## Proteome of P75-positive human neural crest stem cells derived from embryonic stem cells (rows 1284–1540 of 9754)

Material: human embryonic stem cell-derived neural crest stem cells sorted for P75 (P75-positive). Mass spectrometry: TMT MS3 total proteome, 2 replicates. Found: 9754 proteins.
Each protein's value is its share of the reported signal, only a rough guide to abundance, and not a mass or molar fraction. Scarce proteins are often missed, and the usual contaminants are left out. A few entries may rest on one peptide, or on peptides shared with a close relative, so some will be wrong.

| gene name | abundance (%) |
| --- | --- |
| MYCBP2 | 0.021 |
| MRC2 | 0.021 |
| PRP4K | 0.021 |
| IFT27 | 0.021 |
| FSTL1 | 0.021 |
| MXRA5 | 0.021 |
| HECTD1 | 0.021 |
| GM2A | 0.021 |
| PDHA1 | 0.021 |
| NELFB | 0.021 |
| DPYSL5 | 0.021 |
| PUM1 | 0.021 |
| PUS7 | 0.021 |
| PFN2 | 0.021 |
| ADSS2 | 0.021 |
| ALYREF | 0.021 |
| PWP2 | 0.021 |
| BPHL | 0.021 |
| PRKACA | 0.021 |
| PGM2 | 0.021 |
| SEC23IP | 0.021 |
| PPP1R18 | 0.021 |
| PRDX6 | 0.021 |
| USP47 | 0.021 |
| DNM3 | 0.021 |
| ARID3A | 0.021 |
| ZC3H4 | 0.021 |
| ATP6V1C1 | 0.021 |
| HNRNPF | 0.021 |
| IVD | 0.021 |
| NIPBL | 0.021 |
| HSD17B10 | 0.021 |
| CLASP2 | 0.021 |
| EIF2AK2 | 0.021 |
| NUP160 | 0.021 |
| SCRN1 | 0.021 |
| TRIP11 | 0.021 |
| DSP | 0.021 |
| UBE2M | 0.021 |
| AGPS | 0.021 |
| UNC45A | 0.02 |
| GFM1 | 0.02 |
| SELENBP1 | 0.02 |
| SPATS2L | 0.02 |
| GPHN | 0.02 |
| PXN | 0.02 |
| XPC | 0.02 |
| OPTN | 0.02 |
| TOMM34 | 0.02 |
| PRDX5 | 0.02 |
| RAB2B | 0.02 |
| PMPCB | 0.02 |
| SNRNP40 | 0.02 |
| LUC7L | 0.02 |
| CPT2 | 0.02 |
| HSPA14 | 0.02 |
| USP14 | 0.02 |
| WAPL | 0.02 |
| PMPCA | 0.02 |
| G3BP2 | 0.02 |
| ATP5PD | 0.02 |
| UQCRC1 | 0.02 |
| ATP13A1 | 0.02 |
| PLIN2 | 0.02 |
| SAR1A | 0.02 |
| ZC2HC1A | 0.02 |
| APAF1 | 0.02 |
| POR | 0.02 |
| CAST | 0.02 |
| STAG2 | 0.02 |
| ANKMY2 | 0.02 |
| SPARC | 0.02 |
| PAK2 | 0.02 |
| DDOST | 0.02 |
| GNB2 | 0.02 |
| NARS1 | 0.02 |
| EIF3K | 0.02 |
| SF3A2 | 0.02 |
| DLD | 0.02 |
| SNX2 | 0.02 |
| YTHDC1 | 0.02 |
| BTAF1 | 0.02 |
| METAP1 | 0.02 |
| SLC12A2 | 0.02 |
| ACTL6A | 0.02 |
| MTHFD1L | 0.02 |
| RRS1 | 0.02 |
| IDI1 | 0.02 |
| GRPEL1 | 0.02 |
| PCNP | 0.02 |
| GTF2E2 | 0.02 |
| EXOC5 | 0.02 |
| PITPNA | 0.02 |
| RPL34 | 0.02 |
| DHX29 | 0.02 |
| FLOT2 | 0.02 |
| PPP2R1B | 0.02 |
| CSPG4 | 0.02 |
| PFDN6 | 0.02 |
| CCS | 0.02 |
| POLD1 | 0.02 |
| GSTM2 | 0.02 |
| MRPS31 | 0.02 |
| CROCC | 0.02 |
| ACSS2 | 0.02 |
| SPEN | 0.02 |
| NBAS | 0.02 |
| THOP1 | 0.02 |
| TECR | 0.02 |
| PITRM1 | 0.02 |
| MYO1C | 0.02 |
| QKI | 0.02 |
| ZMYM3 | 0.02 |
| TMSB10 | 0.02 |
| LSM6 | 0.02 |
| LUZP1 | 0.02 |
| XPO5 | 0.02 |
| PSMB2 | 0.02 |
| STT3A | 0.02 |
| TRIM2 | 0.02 |
| SDF4 | 0.019 |
| DIS3L2 | 0.019 |
| GSTP1 | 0.019 |
| DKC1 | 0.019 |
| ALDH4A1 | 0.019 |
| NOC2L | 0.019 |
| PEA15 | 0.019 |
| TMX3 | 0.019 |
| HSDL2 | 0.019 |
| TNPO3 | 0.019 |
| PSMB7 | 0.019 |
| CNPY4 | 0.019 |
| GLYR1 | 0.019 |
| RNPEP | 0.019 |
| UFD1 | 0.019 |
| SUB1 | 0.019 |
| NSFL1C | 0.019 |
| MED16 | 0.019 |
| FAT1 | 0.019 |
| TBC1D15 | 0.019 |
| RNF20 | 0.019 |
| CHERP | 0.019 |
| GPX7 | 0.019 |
| MAN2B1 | 0.019 |
| ETFB | 0.019 |
| CTNNBL1 | 0.019 |
| PPP5C | 0.019 |
| IFI16 | 0.019 |
| PDCD4 | 0.019 |
| CACYBP | 0.019 |
| CUL2 | 0.019 |
| GNL2 | 0.019 |
| TRIR | 0.019 |
| TOX4 | 0.019 |
| TTLL12 | 0.019 |
| SBDS | 0.019 |
| P3H3 | 0.019 |
| USP24 | 0.019 |
| HMGN5 | 0.019 |
| EIF3H | 0.019 |
| SF1 | 0.019 |
| SCRIB | 0.019 |
| ITSN1 | 0.019 |
| ABCD3 | 0.019 |
| CCDC6 | 0.019 |
| AK2 | 0.019 |
| NCBP1 | 0.019 |
| AGK | 0.019 |
| ALPL | 0.019 |
| PARN | 0.019 |
| MICAL1 | 0.019 |
| PIN4 | 0.019 |
| CHD1L | 0.019 |
| RNF40 | 0.019 |
| MRPL11 | 0.019 |
| TSG101 | 0.019 |
| KLC4 | 0.019 |
| LSS | 0.019 |
| SEC63 | 0.019 |
| CYB5R3 | 0.019 |
| DYNC1LI2 | 0.019 |
| DDX24 | 0.019 |
| NAPG | 0.019 |
| FAM98B | 0.019 |
| SMARCE1 | 0.019 |
| STAT3 | 0.019 |
| DLGAP4 | 0.019 |
| RBM34 | 0.019 |
| YY1 | 0.019 |
| KPNA2 | 0.019 |
| YES1 | 0.019 |
| COPE | 0.019 |
| SEC24C | 0.019 |
| PRMT5 | 0.019 |
| OARD1 | 0.019 |
| SRSF5 | 0.019 |
| ZMPSTE24 | 0.019 |
| PTBP2 | 0.019 |
| COX7C | 0.019 |
| SLC25A1 | 0.019 |
| VAPB | 0.019 |
| TBL3 | 0.019 |
| PLXNA1 | 0.019 |
| CRYZL1 | 0.019 |
| LAMP1 | 0.019 |
| EIF2A | 0.019 |
| TBCB | 0.019 |
| ESD | 0.019 |
| VPS13C | 0.019 |
| LMAN2 | 0.019 |
| ZMAT2 | 0.019 |
| TXNL4A | 0.019 |
| NELFE | 0.019 |
| WDR18 | 0.018 |
| MAPRE2 | 0.018 |
| POGLUT1 | 0.018 |
| SF3B6 | 0.018 |
| ADAMTSL1 | 0.018 |
| ZC3H7A | 0.018 |
| SGTA | 0.018 |
| BCAP29 | 0.018 |
| AKR1B1 | 0.018 |
| WLS | 0.018 |
| WDR12 | 0.018 |
| BTF3L4 | 0.018 |
| ARPC1B | 0.018 |
| AKAP8 | 0.018 |
| MTOR | 0.018 |
| CCDC50 | 0.018 |
| OGT | 0.018 |
| CLTA | 0.018 |
| PPIE | 0.018 |
| MON2 | 0.018 |
| SNRPB | 0.018 |
| FABP3 | 0.018 |
| DRG2 | 0.018 |
| RAE1 | 0.018 |
| EPS8 | 0.018 |
| CAPZA2 | 0.018 |
| SH3BGRL3 | 0.018 |
| DYNC2H1 | 0.018 |
| PIK3C3 | 0.018 |
| RBM27 | 0.018 |
| PSME1 | 0.018 |
| EXOC8 | 0.018 |
| KCTD12 | 0.018 |
| DDA1 | 0.018 |
| LIG1 | 0.018 |
| NEMF | 0.018 |
| NXF1 | 0.018 |
| POFUT2 | 0.018 |
| TXN | 0.018 |
| NAA25 | 0.018 |
| DES | 0.018 |
| DCUN1D1 | 0.018 |
| YARS2 | 0.018 |
| PIN1 | 0.018 |